# Zymomonas mobilis ZM4 in 25% switchgrass hydrolysate compared with glucose minimal medium (1 to 141 of 282)

Zymomonas mobilis ZM4 was grown anaerobically in AFEX-pretreated switchgrass hydrolysate diluted to 25% with water, and compared with cells grown in glucose minimal medium. Both were harvested at the same optical density. Besides sugars, AFEX hydrolysate retains amino acids and other plant nutrients, as well as pretreatment-derived inhibitors.

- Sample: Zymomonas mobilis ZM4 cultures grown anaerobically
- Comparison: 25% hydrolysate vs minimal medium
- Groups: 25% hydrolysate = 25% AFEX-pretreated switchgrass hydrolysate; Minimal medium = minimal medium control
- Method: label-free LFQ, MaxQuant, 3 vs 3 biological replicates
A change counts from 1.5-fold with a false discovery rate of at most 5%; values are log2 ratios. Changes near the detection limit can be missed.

Of 1422 proteins compared, 134 were higher and 148 lower in “25% hydrolysate” than in “Minimal medium”.

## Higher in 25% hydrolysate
- ZMO1382, Aminotransferase class-III; +10.3, 3/3 agree
- ZMO1822, TonB-dependent siderophore receptor; +3.9, 3/3 agree
- ZMO1631, TonB-dependent siderophore receptor; +3.6, 3/3 agree
- ZMO0101, NAD-dependent epimerase/dehydratase; +3.5, 3/3 agree
- ZMO1851, Flavodoxin; +2.7, 3/3 agree
- ZMO1581, Antibiotic biosynthesis monooxygenase; +1.9, 3/3 agree
- ZMO1696, Zinc-type alcohol dehydrogenase-like protein; +1.8, 3/3 agree
- ZMO1540, FeoA family protein; +1.7, 3/3 agree
- ZMO1158, Aspartate racemase; +1.5, 3/3 agree
- ZMOp109; +1.4, 3/3 agree
- ZMO0940, Transcriptional regulator, MarR family; +1.4, 3/3 agree
- ZMO1211, Pyridine nucleotide-disulfide oxidoreductase dimerization region; +1.3, 3/3 agree
- ZMO1412, Transcriptional regulator, MucR family; +1.3, 3/3 agree
- ZMO0862, Nucleoid-associated protein ZMO0862; +1.3, 3/3 agree
- pyrB, Aspartate carbamoyltransferase catalytic subunit; +1.3, 3/3 agree
- acpP, Acyl carrier protein; +1.3, 3/3 agree
- ZMOp340; +1.2, 3/3 agree
- ZMO1350, Molybdopterin binding domain protein; +1.2, 3/3 agree
- ZMO0857, Cytoplasmic protein; +1.2, 3/3 agree
- ZMO0169, Short-chain dehydrogenase/reductase SDR; +1.2, 3/3 agree
- ZMO1531; +1.2, 3/3 agree
- ZMO1732, Alkyl hydroperoxide reductase C; +1.2, 3/3 agree
- ZMO1200, Sugar-phosphate isomerase, RpiB/LacA/LacB family; +1.2, 3/3 agree
- ZMO0669; +1.1, 3/3 agree
- ZMO1842, FAD:protein FMN transferase; +1.1, 3/3 agree
- adhA, Alcohol dehydrogenase 1; +1.1, 3/3 agree
- ZMO0282, Efflux transporter, RND family, MFP subunit; +1.1, 3/3 agree
- ZMO1181, N-formylglutamate amidohydrolase; +1.1, 3/3 agree
- ZMOp408; +1.1, 3/3 agree
- ZMO0937, Aromatic-amino-acid transaminase; +1.1, 3/3 agree
- ZMO1381, Aminoglycoside phosphotransferase; +1.1, 3/3 agree
- ZMO0011, RiboL-PSP-HEPN domain-containing protein; +1.1, 3/3 agree
- atpG, ATP synthase gamma chain; +1.1, 3/3 agree
- ZMO0084, CheX protein; +1.0, 3/3 agree
- ZMO1027, Anaerobic ribonucleoside-triphosphate reductase activating protein; +1.0, 3/3 agree
- ZMOp231; +1.0, 3/3 agree
- ZMO0070, Glutaredoxin, GrxB family; +1.0, 3/3 agree
- hisI, Phosphoribosyl-AMP cyclohydrolase; +1.0, 3/3 agree
- ZMO0878; +1.0, 3/3 agree
- queF, NADPH-dependent 7-cyano-7-deazaguanine reductase; +1.0, 3/3 agree
- ZMO1871; +1.0, 3/3 agree
- ZMO1541, Ferrous iron transport protein B; +1.0, 3/3 agree
- thiC, Phosphomethylpyrimidine synthase; +1.0, 3/3 agree
- ZMO0173, Cell division protein ZapA; +1.0, 3/3 agree
- ZMO0989, Heat shock protein Hsp20; +1.0, 3/3 agree
- ZMO1603, Beta-lactamase hydrolase-like protein phosphatase-like domain-containing protein; +0.9, 3/3 agree
- ZMOp111; +0.9, 3/3 agree
- ZMO1185, Uracil-DNA glycosylase superfamily; +0.9, 3/3 agree
- ZMO0627, Uncharacterized protein; +0.9, 3/3 agree
- ZMO1324, HPr kinase; +0.9, 3/3 agree
- rpsU, Small ribosomal subunit protein bS21; +0.9, 3/3 agree
- ZMO0313, L-2-amino-thiazoline-4-carboxylic acid hydrolase-like protein; +0.9, 3/3 agree
- ZMO0675, Transcriptional regulator, LysR family; +0.9, 3/3 agree
- ZMOp434; +0.9, 3/3 agree
- adhB, Alcohol dehydrogenase 2; +0.9, 3/3 agree
- ZMO1353, UPF0303 protein ZMO1353; +0.9, 3/3 agree
- grp, Glutamate uptake regulatory protein; +0.9, 3/3 agree
- ZMO0671; +0.9, 3/3 agree
- ZMO0563, chorismate mutase; +0.9, 3/3 agree
- ZMO1705, Thioredoxin domain protein; +0.9, 3/3 agree
- ZMO0855, Polyprenyl synthetase; +0.9, 3/3 agree
- xseB, Exodeoxyribonuclease 7 small subunit; +0.9, 3/3 agree
- ZMO1552; +0.9, 3/3 agree
- ZMO1334, YceI family protein; +0.9, 3/3 agree
- ZMO1733, Transcriptional regulator, LysR family; +0.9, 3/3 agree
- ZMO1326, PTS system fructose subfamily IIA component; +0.8, 3/3 agree
- ZMO0160, Thioesterase superfamily protein; +0.8, 3/3 agree

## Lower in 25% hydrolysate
- ZMO1824, Nitrogenase protein alpha chain; -8.9, 3/3 agree
- ZMO0252, Major intrinsic protein; -6.7, 3/3 agree
- nifH, Nitrogenase iron protein; -6.5, 3/3 agree
- ZMOp427; -6.5, 3/3 agree
- ZMO0387, Phage major head protein; -5.8, 3/3 agree
- ZMO0399, Peptidase S74 domain-containing protein; -5.2, 3/3 agree
- ZMO1040, TonB-dependent receptor; -4.5, 3/3 agree
- ZMO1587, Uncharacterized protein; -4.2, 3/3 agree
- ZMO0133, Sel1 domain protein repeat-containing protein; -4.1, 3/3 agree
- ZMO0255, Type I secretion membrane fusion protein, HlyD family; -3.9, 3/3 agree
- ZMO0380, Portal protein; -3.8, 2/2 agree
- ZMO1298, TonB-dependent receptor plug; -3.8, 3/3 agree
- ZMO1825, Nitrogenase molybdenum-iron protein beta chain; -3.7, 3/3 agree
- ZMO0254, Type I secretion system ATPase; -3.7, 2/2 agree
- ZMO0479, Peptidoglycan-binding LysM; -3.4, 3/3 agree
- ZMO1815, TonB-dependent siderophore receptor; -3.4, 3/3 agree
- ZMO1986, TonB-dependent receptor plug; -3.3, 3/3 agree
- ZMO1260, TonB-dependent receptor; -3.2, 3/3 agree
- sacB, Levansucrase; -3.2, 3/3 agree
- ZMO0561, TonB-dependent receptor plug; -2.9, 3/3 agree
- ZMO1828, Nitrogen fixation protein NifX; -2.8, 3/3 agree
- ZMO0902, TonB-dependent receptor; -2.8, 3/3 agree
- ZMO0560, Aminotransferase class I and II; -2.5, 3/3 agree
- ZMO0786, Membrane bound FAD containing D-sorbitol dehydrogenase; -2.2, 3/3 agree
- sacC, Extracellular sucrase; -2.1, 3/3 agree
- flgH, Flagellar L-ring protein; -2.1, 3/3 agree
- ZMO0383, Uncharacterized protein; -2.1, 3/3 agree
- ZMO1268, DNA-binding MarR family transcriptional regulator; -2.0, 3/3 agree
- ZMO1685, D-3-phosphoglycerate dehydrogenase; -1.9, 3/3 agree
- ZMO0293, Sugar transporter; -1.7, 3/3 agree
- ZMO1684, phosphoserine transaminase; -1.7, 3/3 agree
- ZMO0674, Cupin domain-containing protein; -1.6, 3/3 agree
- ZMO0137, Sel1 domain protein repeat-containing protein; -1.5, 3/3 agree
- ZMO1265, Metal-binding protein; -1.5, 3/3 agree
- ZMO0128, TonB-dependent receptor; -1.5, 3/3 agree
- ZMOp418; -1.4, 3/3 agree
- ddh, 2-hydroxyacid dehydrogenase homolog; -1.3, 3/3 agree
- ZMO1468, Uncharacterized protein; -1.3, 3/3 agree
- ZMO0767, Uncharacterized protein; -1.3, 3/3 agree
- ZMO0918, Catalase; -1.3, 3/3 agree
- ZMO0223, Putative auto-transporter adhesin head GIN domain-containing protein; -1.3, 3/3 agree
- ZMO0639, Uncharacterized protein; -1.3, 3/3 agree
- ZMOp318; -1.3, 3/3 agree
- ZMO1816, Nif-specific regulatory protein; -1.2, 3/3 agree
- ZMO0920, C-type lysozyme inhibitor domain-containing protein; -1.2, 3/3 agree
- ZMO0653, PurR-regulated permease PerM; -1.2, 3/3 agree
- ZMO1670, Uncharacterized protein; -1.2, 3/3 agree
- ZMO1781, MscS Mechanosensitive ion channel; -1.2, 3/3 agree
- ZMO1251, DUF3617 family protein; -1.2, 3/3 agree
- ZMO0788, Gluconate 2-dehydrogenase (Acceptor); -1.2, 3/3 agree
- ZMO1264, Mandelate racemase/muconate lactonizing protein; -1.2, 3/3 agree
- ZMO1475, TonB-dependent receptor plug; -1.1, 3/3 agree
- ZMO0038; -1.1, 3/3 agree
- ZMO1373, Uncharacterized protein; -1.1, 3/3 agree
- ZMO0787, Glucose-methanol-choline oxidoreductase; -1.1, 3/3 agree
- ZMO0805, NLP/P60 protein; -1.1, 3/3 agree
- ZMO0718; -1.1, 3/3 agree
- phoC, Acid phosphatase; -1.1, 3/3 agree
- ZMO1976, Secreted protein; -1.1, 3/3 agree
- ZMO1287, Glycosyl transferase group 1; -1.1, 3/3 agree
- ZMO1261, Extracellular solute-binding protein family 3; -1.1, 3/3 agree
- uvrB, UvrABC system protein B; -1.1, 3/3 agree
- ZMO1497, Amino acid permease-associated region; -1.1, 3/3 agree
- ZMO0286, 26 kDa periplasmic immunogenic protein; -1.0, 3/3 agree
- ZMO1284, Gluconate 2-dehydrogenase (Acceptor); -1.0, 3/3 agree
- ZMO0562, Aminotransferase class I and II; -1.0, 3/3 agree
- ZMO1838, TOBE domain protein; -1.0, 3/3 agree
- ZMO0188, TonB-dependent siderophore receptor; -1.0, 3/3 agree

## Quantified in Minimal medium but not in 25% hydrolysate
- ZMO1817, FeMo cofactor biosynthesis protein NifB; 3/3 replicates
- ZMO0398, Uncharacterized protein; 3/3 replicates
- ZMO0393, Uncharacterized protein; 3/3 replicates
- ZMO1826, Nitrogenase iron-molybdenum cofactor biosynthesis protein NifE; 3/3 replicates
- ZMO1691, Ribonuclease BN; 3/3 replicates
- ZMO0390, Uncharacterized protein; 3/3 replicates

Nitrogenase components and FeMo-cofactor biosynthesis proteins drop steeply or become undetectable. This fits a medium that supplies fixed nitrogen. Iron-acquisition proteins rise, including two TonB-dependent siderophore receptors, FeoA and a flavodoxin, while many other TonB-dependent receptors fall. The aminotransferase ZMO1382 rises more than a thousandfold from a barely detectable level.